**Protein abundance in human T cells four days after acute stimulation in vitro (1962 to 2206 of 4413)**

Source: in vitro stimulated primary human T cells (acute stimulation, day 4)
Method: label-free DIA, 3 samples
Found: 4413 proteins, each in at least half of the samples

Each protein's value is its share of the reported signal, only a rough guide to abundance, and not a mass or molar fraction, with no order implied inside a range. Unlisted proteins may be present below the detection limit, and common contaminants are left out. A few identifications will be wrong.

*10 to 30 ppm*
ABCF3 ATP-binding cassette sub-family F member 3 [Q9NUQ8]
ABI1 Abl interactor 1 [Q8IZP0]
ACOT2 Acyl-coenzyme A thioesterase 2, mitochondrial [P49753]
ACOT9 Acyl-coenzyme A thioesterase 9, mitochondrial [Q9Y305]
ACSL3 Fatty acid CoA ligase Acsl3 [O95573]
ACSL5 Long-chain-fatty-acid--CoA ligase 5 [Q9ULC5]
ADPGK ADP-dependent glucokinase [Q9BRR6]
ADRM1 Proteasomal ubiquitin receptor ADRM1 [Q16186]
AGO2 Protein argonaute-2 [Q9UKV8]
AK3 GTP:AMP phosphotransferase AK3, mitochondrial [Q9UIJ7]
ALOX5AP Arachidonate 5-lipoxygenase-activating protein [P20292]
AP2A2 AP-2 complex subunit alpha-2 [O94973]
ARF5 ADP-ribosylation factor 5 [P84085]
ARHGAP17 Rho GTPase-activating protein 17 [Q68EM7]
ARHGAP9 Rho GTPase-activating protein 9 [Q9BRR9]
ARL6IP4 ADP-ribosylation factor-like protein 6-interacting protein 4 [Q66PJ3]
ARMC6 Armadillo repeat-containing protein 6 [Q6NXE6]
ARMC8 Armadillo repeat-containing protein 8 [Q8IUR7]
ATAD1 Outer mitochondrial transmembrane helix translocase [Q8NBU5]
ATAD3B ATPase family AAA domain-containing protein 3B [Q5T9A4]
ATP2B1 Plasma membrane calcium-transporting ATPase 1 [P20020]
ATP2C1 Calcium-transporting ATPase type 2C member 1 [P98194]
ATP6V1H V-type proton ATPase subunit H [Q9UI12]
BCAT2 Branched-chain-amino-acid aminotransferase, mitochondrial [O15382]
BRAT1 Integrator complex assembly factor BRAT1 [Q6PJG6]
BRI3BP BRI3-binding protein [Q8WY22]
CAMK2D Calcium/calmodulin-dependent protein kinase type II subunit delta [Q13557]
CAMK4 Calcium/calmodulin-dependent protein kinase type IV [Q16566]
CARD11 Caspase recruitment domain-containing protein 11 [Q9BXL7]
CCDC25 Coiled-coil domain-containing protein 25 [Q86WR0]
CCDC88B Coiled-coil domain-containing protein 88B [A6NC98]
CD2BP2 CD2 antigen cytoplasmic tail-binding protein 2 [O95400]
CD7 T-cell antigen CD7 [P09564]
CDC45 Cell division control protein 45 homolog [O75419]
CDKN2AIP CDKN2A-interacting protein [Q9NXV6]
CFAP20 Cilia- and flagella-associated protein 20 [Q9Y6A4]
CHERP Calcium homeostasis endoplasmic reticulum protein [Q8IWX8]
CHMP6 Charged multivesicular body protein 6 [Q96FZ7]
CLNS1A Methylosome subunit pICln [P54105]
CNPY3 Protein canopy homolog 3 [Q9BT09]
COMMD1 COMM domain-containing protein 1 [Q8N668]
COX7A2 Cytochrome c oxidase subunit 7A2, mitochondrial [P14406]
CSNK2B Casein kinase II subunit beta [P67870]
CST7 Cystatin-F [O76096]
CSTF1 Cleavage stimulation factor subunit 1 [Q05048]
CTR9 RNA polymerase-associated protein CTR9 homolog [Q6PD62]
CXorf38 Uncharacterized protein CXorf38 [Q8TB03]
DBR1 Lariat debranching enzyme [Q9UK59]
DDX20 Probable ATP-dependent RNA helicase DDX20 [Q9UHI6]
DHPS Deoxyhypusine synthase [P49366]
DHRS4 Dehydrogenase/reductase SDR family member 4 [Q9BTZ2]
DNPH1 5-hydroxymethyl-dUMP N-hydrolase [O43598]
DPP9 Dipeptidyl peptidase 9 [Q86TI2]
EED Polycomb protein EED [O75530]
EIF2B2 Translation initiation factor eIF2B subunit beta [P49770]
EMC7 Endoplasmic reticulum membrane protein complex subunit 7 [Q9NPA0]
EML2 Echinoderm microtubule-associated protein-like 2 [O95834]
EPS15 Epidermal growth factor receptor substrate 15 [P42566]
EPS15L1 Epidermal growth factor receptor substrate 15-like 1 [Q9UBC2]
ERCC6L DNA excision repair protein ERCC-6-like [Q2NKX8]
ERLIN2 Erlin-2 [O94905]
EXOSC10 Exosome complex component 10 [Q01780]
EXOSC4 Exosome complex component RRP41 [Q9NPD3]
FAM114A2 Protein FAM114A2 [Q9NRY5]
FAM3C Protein FAM3C [Q92520]
FAM98A Protein FAM98A [Q8NCA5]
FGD3 FYVE, RhoGEF and PH domain-containing protein 3 [Q5JSP0]
FIRRM FIGNL1-interacting regulator of recombination and mitosis [Q9NSG2]
FIS1 Mitochondrial fission 1 protein [Q9Y3D6]
FRG1 Protein FRG1 [Q14331]
FRYL Protein furry homolog-like [O94915]
FTSJ3 pre-rRNA 2'-O-ribose RNA methyltransferase FTSJ3 [Q8IY81]
FXR2 RNA-binding protein FXR2 [P51116]
GALE UDP-glucose 4-epimerase [Q14376]
GAPDHS Glyceraldehyde-3-phosphate dehydrogenase, testis-specific [O14556]
GATAD2B Transcriptional repressor p66-beta [Q8WXI9]
GATD1 Glutamine amidotransferase-like class 1 domain-containing protein 1 [Q8NB37]
GCDH Glutaryl-CoA dehydrogenase, mitochondrial [Q92947]
GGA1 ADP-ribosylation factor-binding protein GGA1 [Q9UJY5]
GGH Gamma-glutamyl hydrolase [Q92820]
GHITM Growth hormone-inducible transmembrane protein [Q9H3K2]
GIMAP7 GTPase IMAP family member 7 [Q8NHV1]
GMPR2 GMP reductase 2 [Q9P2T1]
GOLGA3 Golgin subfamily A member 3 [Q08378]
GOLPH3 Golgi phosphoprotein 3 [Q9H4A6]
GYG1 Glycogenin-1 [P46976]
H2AZ1 Histone H2A.Z [P0C0S5]
H2BC20P Putative histone H2B type 2-C [Q6DN03]
HAUS6 HAUS augmin-like complex subunit 6 [Q7Z4H7]
HDAC7 Histone deacetylase 7 [Q8WUI4]
HECTD1 E3 ubiquitin-protein ligase HECTD1 [Q9ULT8]
HIF1AN Hypoxia-inducible factor 1-alpha inhibitor [Q9NWT6]
HLA-DRB1 HLA class II histocompatibility antigen, DRB1 beta chain [P01911]
HMCES Abasic site processing protein HMCES [Q96FZ2]
HSD17B12 Very-long-chain 3-oxoacyl-CoA reductase [Q53GQ0]
HSDL2 Hydroxysteroid dehydrogenase-like protein 2 [Q6YN16]
HSP90AA4P Putative heat shock protein HSP 90-alpha A4 [Q58FG1]
HSPA13 Heat shock 70 kDa protein 13 [P48723]
IGBP1 Immunoglobulin-binding protein 1 [P78318]
IK Protein Red [Q13123]
INA Alpha-internexin [Q16352]
INF2 Inverted formin-2 [Q27J81]
JAML Junctional adhesion molecule-like [Q86YT9]
JMJD6 Bifunctional arginine demethylase and lysyl-hydroxylase JMJD6 [Q6NYC1]
KEAP1 Kelch-like ECH-associated protein 1 [Q14145]
KNTC1 Kinetochore-associated protein 1 [P50748]
L2HGDH L-2-hydroxyglutarate dehydrogenase, mitochondrial [Q9H9P8]
LARS2 Leucine--tRNA ligase, mitochondrial [Q15031]
LAS1L Ribosomal biogenesis protein LAS1L [Q9Y4W2]
LIMD2 LIM domain-containing protein 2 [Q9BT23]
MAN2B1 Lysosomal alpha-mannosidase [O00754]
MAP4K1 Mitogen-activated protein kinase kinase kinase kinase 1 [Q92918]
MAP7D1 MAP7 domain-containing protein 1 [Q3KQU3]
MOGS Mannosyl-oligosaccharide glucosidase [Q13724]
MPDU1 Mannose-P-dolichol utilization defect 1 protein [O75352]
MPI Mannose-6-phosphate isomerase [P34949]
MRPL13 Large ribosomal subunit protein uL13m [Q9BYD1]
MRPL54 Large ribosomal subunit protein mL54 [Q6P161]
MRPL9 Large ribosomal subunit protein bL9m [Q9BYD2]
MRPS15 Small ribosomal subunit protein uS15m [P82914]
MRPS17 Small ribosomal subunit protein uS17m [Q9Y2R5]
MSMO1 Methylsterol monooxygenase 1 [Q15800]
NAA25 N-alpha-acetyltransferase 25, NatB auxiliary subunit [Q14CX7]
NACC1 Nucleus accumbens-associated protein 1 [Q96RE7]
NCAPD3 Condensin-2 complex subunit D3 [P42695]
NCAPG2 Condensin-2 complex subunit G2 [Q86XI2]
NCK2 Cytoplasmic protein NCK2 [O43639]
NDFIP2 NEDD4 family-interacting protein 2 [Q9NV92]
NDUFA6 NADH dehydrogenase [ubiquinone] 1 alpha subcomplex subunit 6 [P56556]
NDUFB9 NADH dehydrogenase [ubiquinone] 1 beta subcomplex subunit 9 [Q9Y6M9]
NELFA Negative elongation factor A [Q9H3P2]
NELFCD Negative elongation factor C/D [Q8IXH7]
NIBAN2 Protein Niban 2 [Q96TA1]
NIF3L1 NIF3-like protein 1 [Q9GZT8]
NOC2L Nucleolar complex protein 2 homolog [Q9Y3T9]
NRBP1 Nuclear receptor-binding protein [Q9UHY1]
NRF1 Nuclear respiratory factor 1 [Q16656]
NUBP2 Cytosolic Fe-S cluster assembly factor NUBP2 [Q9Y5Y2]
NUDT4 Diphosphoinositol polyphosphate phosphohydrolase 2 [Q9NZJ9]
NUF2 Kinetochore protein Nuf2 [Q9BZD4]
NUP58 Nucleoporin p58/p45 [Q9BVL2]
NUP85 Nuclear pore complex protein Nup85 [Q9BW27]
OCIAD2 OCIA domain-containing protein 2 [Q56VL3]
OSBPL3 Oxysterol-binding protein-related protein 3 [Q9H4L5]
OTULIN Ubiquitin thioesterase otulin [Q96BN8]
PALS2 Protein PALS2 [Q9NZW5]
PANK4 4'-phosphopantetheine phosphatase [Q9NVE7]
PBDC1 Protein PBDC1 [Q9BVG4]
PDS5B Sister chromatid cohesion protein PDS5 homolog B [Q9NTI5]
PDXDC1 Pyridoxal-dependent decarboxylase domain-containing protein 1 [Q6P996]
PHAX Phosphorylated adapter RNA export protein [Q9H814]
PHF6 PHD finger protein 6 [Q8IWS0]
PITPNA Phosphatidylinositol transfer protein alpha isoform [Q00169]
PNO1 RNA-binding protein PNO1 [Q9NRX1]
POFUT1 GDP-fucose protein O-fucosyltransferase 1 [Q9H488]
POLR1G DNA-directed RNA polymerase I subunit RPA34 [O15446]
PPIF Peptidyl-prolyl cis-trans isomerase F, mitochondrial [P30405]
PPME1 Protein phosphatase methylesterase 1 [Q9Y570]
PPP6C Serine/threonine-protein phosphatase 6 catalytic subunit [O00743]
PRAF2 PRA1 family protein 2 [O60831]
PRKCB Protein kinase C beta type [P05771]
PRPF3 U4/U6 small nuclear ribonucleoprotein Prp3 [O43395]
PRRC2A Protein PRRC2A [P48634]
PSMB10 Proteasome subunit beta type-10 [P40306]
RABL6 Rab-like protein 6 [Q3YEC7]
RALY RNA-binding protein Raly [Q9UKM9]
RANBP6 Ran-binding protein 6 [O60518]
RASA2 Ras GTPase-activating protein 2 [Q15283]
RASSF2 Ras association domain-containing protein 2 [P50749]
RBM27 RNA-binding protein 27 [Q9P2N5]
RER1 Protein RER1 [O15258]
RHOB Rho-related GTP-binding protein RhoB [P62745]
RHOF Rho-related GTP-binding protein RhoF [Q9HBH0]
RHOT2 Mitochondrial Rho GTPase 2 [Q8IXI1]
RILPL2 RILP-like protein 2 [Q969X0]
RIOX2 Ribosomal oxygenase 2 [Q8IUF8]
RNF114 E3 ubiquitin-protein ligase RNF114 [Q9Y508]
ROCK1 Rho-associated protein kinase 1 [Q13464]
RWDD4 RWD domain-containing protein 4 [Q6NW29]
SAMSN1 SAM domain-containing protein SAMSN-1 [Q9NSI8]
SAP30BP SAP30-binding protein [Q9UHR5]
SARS2 Serine--tRNA ligase, mitochondrial [Q9NP81]
SATB1 DNA-binding protein SATB1 [Q01826]
SBNO1 Protein strawberry notch homolog 1 [A3KN83]
SCYL1 N-terminal kinase-like protein [Q96KG9]
SEC23A Protein transport protein Sec23A [Q15436]
SEC24D Protein transport protein Sec24D [O94855]
SEH1L Nucleoporin SEH1 [Q96EE3]
SERPINH1 Serpin H1 [P50454]
SGPP1 Sphingosine-1-phosphate phosphatase 1 [Q9BX95]
SH3GLB2 Endophilin-B2 [Q9NR46]
SIN3A Paired amphipathic helix protein Sin3a [Q96ST3]
SLC16A3 Monocarboxylate transporter 4 [O15427]
SLC25A10 Mitochondrial dicarboxylate carrier [Q9UBX3]
SLC4A1AP Kanadaptin [Q9BWU0]
SMAP Small acidic protein [O00193]
SMARCA5 SWI/SNF-related matrix-associated actin-dependent regulator of chromatin subfamily A member 5 [O60264]
SMNDC1 Survival of motor neuron-related-splicing factor 30 [O75940]
SMU1 WD40 repeat-containing protein SMU1 [Q2TAY7]
SNRPA U1 small nuclear ribonucleoprotein A [P09012]
SNX3 Sorting nexin-3 [O60493]
SPAST Spastin [Q9UBP0]
SPTLC1 Serine palmitoyltransferase 1 [O15269]
SRSF4 Serine/arginine-rich splicing factor 4 [Q08170]
SSU72 RNA polymerase II subunit A C-terminal domain phosphatase SSU72 [Q9NP77]
STAT5B Signal transducer and activator of transcription 5B [P51692]
STAT6 Signal transducer and activator of transcription 6 [P42226]
STK24 Serine/threonine-protein kinase 24 [Q9Y6E0]
STOM Stomatin [P27105]
STX7 Syntaxin-7 [O15400]
TACC1 Transforming acidic coiled-coil-containing protein 1 [O75410]
TARS2 Threonine--tRNA ligase, mitochondrial [Q9BW92]
TATDN1 Deoxyribonuclease TATDN1 [Q6P1N9]
TFB1M Dimethyladenosine transferase 1, mitochondrial [Q8WVM0]
TFG Protein TFG [Q92734]
THOC3 THO complex subunit 3 [Q96J01]
TIMM21 Mitochondrial import inner membrane translocase subunit Tim21 [Q9BVV7]
TIMM23 Mitochondrial import inner membrane translocase subunit Tim23 [O14925]
TLK1 Serine/threonine-protein kinase tousled-like 1 [Q9UKI8]
TM9SF4 Transmembrane 9 superfamily member 4 [Q92544]
TMA16 Translation machinery-associated protein 16 [Q96EY4]
TMED5 Transmembrane emp24 domain-containing protein 5 [Q9Y3A6]
TMEM97 Sigma intracellular receptor 2 [Q5BJF2]
TNPO2 Transportin-2 [O14787]
TOMM20 Mitochondrial import receptor subunit TOM20 homolog [Q15388]
TRADD Tumor necrosis factor receptor type 1-associated DEATH domain protein [Q15628]
TRNT1 CCA tRNA nucleotidyltransferase 1, mitochondrial [Q96Q11]
TXLNG Gamma-taxilin [Q9NUQ3]
UBE2V1 Ubiquitin-conjugating enzyme E2 variant 1 [Q13404]
UBE3C Ubiquitin-protein ligase E3C [Q15386]
UBE4A Ubiquitin conjugation factor E4 A [Q14139]
UGDH UDP-glucose 6-dehydrogenase [O60701]
USP11 Ubiquitin carboxyl-terminal hydrolase 11 [P51784]
USP47 Ubiquitin carboxyl-terminal hydrolase 47 [Q96K76]
VARS2 Valine--tRNA ligase, mitochondrial [Q5ST30]
VCPIP1 Deubiquitinating protein VCPIP1 [Q96JH7]
VPS13C Intermembrane lipid transfer protein VPS13C [Q709C8]
VPS26B Vacuolar protein sorting-associated protein 26B [Q4G0F5]
VPS29 Vacuolar protein sorting-associated protein 29 [Q9UBQ0]
VPS45 Vacuolar protein sorting-associated protein 45 [Q9NRW7]
WASHC2A WASH complex subunit 2A [Q641Q2]
YKT6 Synaptobrevin homolog YKT6 [O15498]
YRDC Threonylcarbamoyl-AMP synthase [Q86U90]
ZFR Zinc finger RNA-binding protein [Q96KR1]
ZW10 Centromere/kinetochore protein zw10 homolog [O43264]